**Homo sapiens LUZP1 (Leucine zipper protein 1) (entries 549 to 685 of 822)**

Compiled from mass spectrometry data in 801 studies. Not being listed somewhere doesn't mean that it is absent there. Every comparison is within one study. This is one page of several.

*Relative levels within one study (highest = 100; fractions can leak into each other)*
• LPS141 cells 100, BLM cells 65, A431 cells 48, NCI-H1975 cells 48, down to Jurkat cells 18
• SW1990 cells 100, PANC-1 cells 77, HPAC cells 69, AsPC-1 cells 58, down to Panc 10.05 cells 12
• GAMG cells 100, U2OS cells 47, A549 cells 42, HEK293 cells 22, down to LNCaP cells 1
• SNU-387 cells 100, SNU-182 cells 96, Huh-6 cells 95, PH5CH-LTm cells 70, down to HuH-1 cells 29
• JHOC-5 cells 100, SK-OV-3 cells 97, KURAMOCHI cells 87, IGROV1 cells 82, down to OVSAHO cells 40
• fractions of neural stem cells: nucleus 100, whole 34, cytosol 25
• MOLM-16 cells 100, K562 cells 68, NOMO-1 cells 32

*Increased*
• EBV infection (2 days) vs uninfected — primary B cells isolated from human peripheral blood and cultured — 1.5× (n=3)
• EBV infection (4 days) vs uninfected — primary B cells isolated from human peripheral blood and cultured — 2.4× (n=3)
• EBV infection (7 days) vs uninfected — primary B cells isolated from human peripheral blood and cultured — 2.2× (n=3)
• EBV infection (14 days) vs uninfected — primary B cells isolated from human peripheral blood and cultured — 2.1× (n=3)
• EBV infection (28 days) vs uninfected — primary B cells isolated from human peripheral blood and cultured — 2.2× (n=3)
• 24 h after induction vs uninduced, both DMSO vehicle — chromatin fraction of human BLaER1 cells — 1.8× (n=3)
• HSV-1 RF (3 h) vs mock — nuclear fraction of primary human foreskin fibroblasts — 1.7× (n=3)
• 5 µM FRB44 vs untreated — patient-derived GNS166 glioma stem cells cultured as adherent neural stem cell cultures — 1.7× (n=4)
• 5 µM FRB56 vs untreated — patient-derived GNS166 glioma stem cells cultured as adherent neural stem cell cultures — 1.7× (n=4)
• NAA35 knockout vs wild type — human HAP1 cells — 4.6× (n=4)
• TGFB1 (10 ng/mL, 48 h) vs untreated — human HCCLM3 hepatocellular carcinoma cells — 2.2× (n=3)
• Httex1 72Q-GFP vs GFP alone — urea-soluble insoluble fraction of human HEK293 cells transfected with huntingtin exon 1 constructs — 6.5× (n=3)
• COX6B1 knockout vs wild type — human HEK293 cells — 1.5× (n=3)
• ATP5F1B knockout vs wild type — human HEK293 cells — 1.6× (n=3)
• ionizing radiation-induced senescence vs proliferating cells — human hTERT RPE-1 retinal pigment epithelial cells — 1.6× (n=4)
• pro-fibrotic conditions (no bFGF, higher seeding density) vs control (bFGF) — decellularized extracellular matrix deposited by iPSC-derived cardiac fibroblasts — 4.9× (n=3)
• day 4 of differentiation vs day 0 iPSCs — human Ff-I01 iPSCs differentiated into hepatocyte-like cells in 2D culture — 1.5× (n=2)
• day 7 of differentiation vs day 0 iPSCs — human Ff-I01 iPSCs differentiated into hepatocyte-like cells in 2D culture — 2× (n=3)
• basal-out suspension culture vs Matrigel culture, both in differentiation medium for 6 days — human jejunal enteroids derived from adult stem cells — 3.4× (n=4)
• apical-out suspension culture vs Matrigel culture, both in differentiation medium for 6 days — human jejunal enteroids derived from adult stem cells — 4.5× (n=4)
• chronic BRAF-inhibitor resistant vs parental, both DMSO-treated — human K029A melanoma cells — 1.6× (n=3)
• TGF-β1 (10 days) vs untreated — human MCF10A cells — 1.7× (n=2)
• tamoxifen-resistant (TAMR) vs parental, both serum-starved and unstimulated — human MCF7 breast cancer cells — 2.2× (n=3)
• tamoxifen-resistant (TAMR) cells with 4-hydroxytamoxifen vs parental cells in normal medium — human MCF7 breast cancer cells — 1.6× (n=3)
• NEDD4 siRNA knockdown vs control siRNA — human MDA-MB-231 breast cancer cells — 1.3× (n=3)
• radioresistant vs parental (radiosensitive) — human MDA-MB-231 triple-negative breast cancer cells — 1.6× (n=3)
• doxycycline-induced EWSR1-FLI1 knockdown vs untreated — human MHH-ES-1 Ewing sarcoma cells with doxycycline-inducible EWSR1-FLI1 shRNA — 1.7× (n=3)
• ALKAL2 (24 h) vs untreated — human NB1 neuroblastoma cells — 1.4× (n=2)
• 500 nM brequinar (24 h) vs DMSO — human PaTu-8902 pancreatic cancer cells — 1.4× (n=3)
• 5 uM brequinar (24 h) vs DMSO — human PaTu-8902 pancreatic cancer cells — 1.4× (n=3)
• 500 nM brequinar (7 days) vs DMSO — human PaTu-8902 pancreatic cancer cells — 1.8× (n=3)
• 5 uM brequinar (7 days) vs DMSO — human PaTu-8902 pancreatic cancer cells — 1.8× (n=3)
• doxycycline-induced EWSR1-FLI1 knockdown vs untreated — human POE Ewing sarcoma cells with doxycycline-inducible EWSR1-FLI1 shRNA — 1.6× (n=3)
• 12 h after enzymatic dissociation vs undissociated monolayer — human induced pluripotent stem cell-derived retinal pigment epithelium monolayers — 1.5× (n=3)
• 48 h after enzymatic dissociation vs undissociated monolayer — human induced pluripotent stem cell-derived retinal pigment epithelium monolayers — 1.7× (n=3)
• palbociclib 6 days vs 2 days — human RPE1 cells arrested in G1 with palbociclib — 1.3× (n=3)
• 500 nM decitabine vs untreated — human SKOV3-IP1 ovarian cancer cells — 1.6× (n=3)
• H2O2 (20 min) vs untreated — chromatin fraction of human U2OS cells — 1.5× (n=4)

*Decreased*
• 22Rv1 prostate cancer cells vs benign RWPE-1 cells, both in MEM — human 22Rv1 prostate cancer cells vs human RWPE-1 benign prostate epithelial cells — 1.9× (n=3)
• SARS-CoV-2 infection vs mock — primary human brain astrocytes cultured from healthy cortical tissue — 1.4× (n=3)
• HIV-1 and SARS-CoV-2 co-infection vs mock — primary human brain astrocytes cultured from healthy cortical tissue — 1.4× (n=3)
• adipogenic differentiation (14 days) vs undifferentiated — human bone marrow-derived mesenchymal stromal cells expanded in culture — 1.9× (n=5)
• cortical organoids (IDMA medium) vs undifferentiated iPSCs — 10-week cortical organoids differentiated from human induced pluripotent stem cells vs human induced pluripotent stem cells (UCLiOO017-A-1 line) — quantified only in iPSC (n=3)
• conversion into adipocyte-like cells vs non-converted fibroblasts — normal human dermal fibroblasts cultured in vitro — 3.9× (n=6)
• 14 days of differentiation (PBS) vs undifferentiated — human neural stem cells differentiated in culture for 14 days vs human neural stem cells in culture — 2× (n=3)
• Barrett's esophagus vs normal esophagus — esophageal biopsies from humans — 1.8× (n=5)
• day 12 of hepatogenic differentiation vs day 0 undifferentiated — human induced pluripotent stem cells undergoing hepatogenic differentiation — 2.2× (n=4)
• Torin2 (24 h) vs DMSO — human HMC3 microglial cells — 1.9× (n=3)
• miR-940 overexpression vs control pre-miR transfection — human HT-1080 fibrosarcoma cells — 1.8× (n=4)
• Ngn2-induced neurons (18 days) vs hiPSCs — human hiPSC-derived Ngn2-induced neurons vs human hiPSCs — 5.4× (n=2)
• day 4 vs day 0 of neuronal differentiation — H9 human embryonic stem cells differentiating into induced neurons by NGN2 induction — 1.6× (n=2)
• day 6 vs day 0 of neuronal differentiation — H9 human embryonic stem cells differentiating into induced neurons by NGN2 induction — 1.9× (n=2)
• day 8 vs day 0 of neuronal differentiation — H9 human embryonic stem cells differentiating into induced neurons by NGN2 induction — 2.8× (n=2)
• day 10 vs day 0 of neuronal differentiation — H9 human embryonic stem cells differentiating into induced neurons by NGN2 induction — 3.3× (n=2)
• day 12 vs day 0 of neuronal differentiation — H9 human embryonic stem cells differentiating into induced neurons by NGN2 induction — 3.5× (n=2)
• day 40 neurons vs undifferentiated iPSCs — human iPSC-derived NGN2-induced glial-free excitatory neurons (igNeurons) differentiated from iPSCs — 2.1× (n=3)
• day 7 of neuronal induction vs undifferentiated iPSCs — human iPSC-derived cells carrying doxycycline-inducible NGN2, cultured feeder-free — 6.1× (n=3)
• day 14 of neuronal induction vs undifferentiated iPSCs — human iPSC-derived cells carrying doxycycline-inducible NGN2, cultured feeder-free — 5.7× (n=3)
• day 3 of neuronal differentiation vs undifferentiated iPSCs — human KOLF2.1J iPSCs differentiated into neurons in culture — 1.7× (n=5)
• day 7 of neuronal differentiation vs undifferentiated iPSCs — human KOLF2.1J iPSCs differentiated into neurons in culture — 4.9× (n=5)
• day 10 of neuronal differentiation vs undifferentiated iPSCs — human KOLF2.1J iPSCs differentiated into neurons in culture — 7.2× (n=5)
• day 14 of neuronal differentiation vs undifferentiated iPSCs — human KOLF2.1J iPSCs differentiated into neurons in culture — 8.1× (n=5); this study has 2 more such comparisons
• day 5 vs day 0 of doxycycline-induced NGN3 differentiation — human NGN3-inducible iPSC-derived neurons (NGN3m line) differentiated in culture — 5× (n=3)
• day 5 vs day 3 of doxycycline-induced NGN3 differentiation — human NGN3-inducible iPSC-derived neurons (NGN3m line) differentiated in culture — 4.1× (n=3)
• ATP6V1E1 knockdown vs non-targeting control — lysosomes isolated by Lyso-IP from human K562 CRISPRi cells (total lysosomal extract) — 3.8× (n=3)
• LNCaP prostate cancer cells vs benign RWPE-1 cells, both in MEM — human LNCaP prostate cancer cells vs human RWPE-1 benign prostate epithelial cells — 2.1× (n=3)
• day 15 of differentiation vs day 0, wild type — human LUHMES cells differentiated towards neurons in culture — 3.2× (n=3)
• 100 nM crenolanib vs DMSO control — extracellular vesicles secreted by human MOLM-14 acute myeloid leukemia cells — 2× (n=3)
• 10 nM crenolanib plus 50 nM HPI-1 vs DMSO control — extracellular vesicles secreted by human MOLM-14 acute myeloid leukemia cells — 1.7× (n=3)
• day 10 vs day 1 of differentiation, with IGF1 — primary human myotubes differentiated in culture from skeletal muscle myoblasts in serum-free medium — 1.7× (n=4)
• ALKAL2 with lorlatinib vs ALKAL2 alone, 24 h — human NB1 neuroblastoma cells — 1.7× (n=2)
• IFN-γ (48 h) vs no IFN-γ, both with PTP4A1 siRNA — human NCI-H1944 lung adenocarcinoma cells — 1.3× (n=3)
• day 21 neural stem cells vs day 0 iPSCs — 3D neural stem cell spheroids derived from human SBAD2 iPSCs by neural induction vs human SBAD2 induced pluripotent stem cells — quantified only in hiPSC D0 (n=5)
• doxycycline-induced CDS2 knockout vs DMSO vehicle — human OMM2.5 uveal melanoma cells expressing Cas9 with a doxycycline-inducible CDS2 sgRNA — 1.5× (n=3)
• day 59 duct-like organoids vs day 13 pancreatic progenitors — pancreatic cells differentiated in vitro from human embryonic stem cell line HUES8 — 2.1× (n=3)
• day 3 vs day 0 of neuronal induction, 2D culture — human ReNcell neural stem cells differentiated into neurons — 1.5× (n=2)
• day 8 vs day 0 of neuronal induction, 2D culture — human ReNcell neural stem cells differentiated into neurons — 2.1× (n=2)
• day 18 vs day 0 of neuronal induction, 2D culture — human ReNcell neural stem cells differentiated into neurons — 1.6× (n=2)
• day 8 vs day 0 of neuronal induction, 3D culture — human ReNcell neural stem cells differentiated into neurons — 2× (n=2)
• day 18 vs day 0 of neuronal induction, 3D culture — human ReNcell neural stem cells differentiated into neurons — 2.6× (n=2)
• miR-497-5p mimic vs negative control mimic — human RKO colorectal cancer cells — 1.7× (n=3)
• 10 µM TBBPA vs DMSO (8 days) — in vitro differentiated human SGBS adipocytes — 2.1× (n=4)
• 10 µM TBBPS vs DMSO (8 days) — in vitro differentiated human SGBS adipocytes — 1.5× (n=4)
• 10 µM TCBPA vs DMSO (8 days) — in vitro differentiated human SGBS adipocytes — 1.6× (n=4)
• differentiated vs undifferentiated, wild type — human SH-SY5Y neuroblastoma cells — 1.7× (n=3)
• 2 days after wounding vs 1 day after wounding — full-thickness skin biopsies from leg wounds of healthy older adults — 1.4× (n=14)
• 7 days after wounding vs 1 day after wounding — full-thickness skin biopsies from leg wounds of healthy older adults — 1.3× (n=14)
• PIK3R2 siRNA vs nonspecific siRNA — human SKOV3 ovarian cancer cells — 1.6× (n=3)
• GPX1 shRNA knockdown vs non-targeting control shRNA — human T-5H-FC#1 myxoid liposarcoma model cells transduced with lentiviral shRNA, grown as adherent monolayer cultures — 1.9× (n=3)
• Semliki Forest virus infection vs mock — human THP-1 cells — 1.7× (n=4)

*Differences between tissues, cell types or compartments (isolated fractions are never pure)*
• late vs early endosomes, infected without amphotericin B — Homo sapiens A549 cells — 2.3× lower (n=3)
• primary adipocytes vs stromal vascular fraction — Homo sapiens — 2.3× lower (n=7)
• cancer-associated fibroblasts vs cancer cell lines — Homo sapiens — 3.3× higher (n=3)
• membrane/organelle fraction vs cytosol, resting cells — Homo sapiens CD4+ T cells — 2× lower (n=3)
• nucleus vs cytoplasm in mock-infected cells — Homo sapiens cultured cells — 2.4× higher (n=4)
• cultured fibroblasts vs cultured keratinocytes — Homo sapiens — 2.2× lower (n=5)
• nuclear fraction vs cytoplasmic fraction — Homo sapiens HEK293F cells — 2.2× higher (n=4)
• microsomes vs cell lysate — human HEK293T cells expressing cleavable epitope-tagged REEP5 — 1.6× lower (n=3)
• microsomes vs cell lysate — human HEK293T cells expressing cleavable epitope-tagged SEC61b — 1.5× lower (n=3)
• hepatic stellate cells vs hepatocytes — Homo sapiens — 110× higher (n=3)
• HepG2 cells vs PH5CH hepatocytes — Homo sapiens — 1.8× lower (n=3)
• KURAMOCHI vs OVSAHO cells — Homo sapiens — 2.1× higher (n=6)
• KURAMOCHI vs NIHOVCAR3 cells — Homo sapiens — 1.7× higher (n=6)
• liver sinusoidal endothelial cells vs hepatocytes — Homo sapiens — 90× higher (n=3)
• nucleus vs whole cell input — human neural stem cells — 3× higher (n=4)
• nucleus vs cytosol — human neural stem cells — 3.9× higher (n=4)
• PC3 vs 22RV1 cells, both vehicle controls in full medium — Homo sapiens — 4× higher (n=2)
• SCC-25 cells vs HSC-6 cells — Homo sapiens — 3.2× higher (n=3)
• extruded nanovesicles vs whole cell lysate — Homo sapiens trophectoderm stem cells — 3.3× lower (n=5)

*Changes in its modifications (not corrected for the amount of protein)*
• K650 acetylation (Q86V48): HDAC3 knockout with catalytically inactive HDAC3 vs wild type — human HAP1 cells — 1.4× higher (n=3)
• K95 acetylation (Q86V48): HDAC3 knockout with catalytically inactive HDAC3 vs wild type — human HAP1 cells — 1.5× higher (n=3)
• S1023 phosphorylation (Q86V48): brigatinib (2.5 µM, 1 h) vs untreated — human OVCAR-8 ovarian cancer cells — 2.5× lower (n=3)
• S1023 phosphorylation (Q86V48): brigatinib (2.5 µM, 24 h) vs untreated — human OVCAR-8 ovarian cancer cells — 2.7× lower (n=3)
• S1042 phosphorylation (Q86V48): 10% serum (10 min) vs untreated — human cardiac myocytes (HCM) in culture — 1.8× lower (n=4)
• S1042 phosphorylation (Q86V48): vvDD-IL2 vaccinia virus infection vs mock — human PANC-1 pancreatic carcinoma cells — 1.3× higher (n=4)
• S1042 phosphorylation (Q86V48): okadaic acid vs untreated — human retinal pigment epithelial cells — 4.1× higher (n=3)
• S233 phosphorylation (Q86V48): CT45 siRNA vs control siRNA, untreated — human 59M ovarian cancer cells — 1.6× higher (n=4)
• S233 phosphorylation (Q86V48): MRTX1257 (72 h) vs DMSO — human NCI-H358 lung cancer cells — 1.8× higher (n=4)
• S233 phosphorylation (Q86V48): vvDD-IL2 vaccinia virus infection vs mock — human PANC-1 pancreatic carcinoma cells — 1.4× higher (n=4)
• S233 phosphorylation (Q86V48): 4 days vs 0 min of differentiation — human pluripotent stem cells differentiating into cerebral organoids — 1.8× higher (n=4)
• S233 phosphorylation (Q86V48): 8 days vs 0 min of differentiation — human pluripotent stem cells differentiating into cerebral organoids — 2.1× higher (n=4)
• S384 phosphorylation (Q86V48): USP7 inhibitor (2 h) vs untreated — human retinal pigment epithelial cells — 1.4× higher (n=3)
• S384 phosphorylation (Q86V48): USP7 inhibitor (4 h) vs untreated — human retinal pigment epithelial cells — 2× higher (n=2)
• S384 phosphorylation (Q86V48): okadaic acid vs untreated — human retinal pigment epithelial cells — 3.2× higher (n=3)
• S394 phosphorylation (Q86V48): activation for 6 h vs unstimulated — human Jurkat T cells — 1.6× lower (n=3)
• S394 phosphorylation (Q86V48): cisplatin for 24 h vs untreated, V5 control cells — human OVCAR5 ovarian cancer cells — 3.1× lower (n=4)
• S394 phosphorylation (Q86V48): cisplatin for 24 h vs untreated, V5-CT45 cells — human OVCAR5 ovarian cancer cells — 3.1× lower (n=4)
• S394 phosphorylation (Q86V48): copanlisib plus subasumstat (24 h) vs vehicle control (24 h) — human pancreatic ductal adenocarcinoma cells — 1.5× lower (n=3)
• S394 phosphorylation (Q86V48): USP7 inhibitor (4 h) vs untreated — human retinal pigment epithelial cells — 1.4× lower (n=2)
• S394 phosphorylation (Q86V48): okadaic acid vs untreated — human retinal pigment epithelial cells — 1.4× lower (n=3)